# LPC 20:2_0:0

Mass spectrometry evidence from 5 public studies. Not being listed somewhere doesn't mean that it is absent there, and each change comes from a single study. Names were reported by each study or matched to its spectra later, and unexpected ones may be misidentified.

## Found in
- blood plasma (Homo sapiens); 2 studies
- head (Drosophila melanogaster); 1 study
- blood serum (Mus musculus); 1 study
- blood plasma (Mus musculus); 1 study